**Syntaxin 17 (STX17), Sus scrofa**

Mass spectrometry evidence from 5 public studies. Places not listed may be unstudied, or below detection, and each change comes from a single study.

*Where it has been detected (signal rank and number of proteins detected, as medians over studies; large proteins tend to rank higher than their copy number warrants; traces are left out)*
pituitary gland [no. 2700 of 6400 (1 study)]
pancreas [no. 2800 of 6500 (2 studies, 2600 to 3000)]
right ventricle [no. 3200 of 5000 (1 study)]
left ventricle [no. 3300 of 5000 (1 study)]
left atrium [no. 3400 of 5200 (1 study)]
right atrium [no. 3400 of 5200 (1 study)]
pancreatic ductal organoids [no. 4600 of 8300 (1 study)]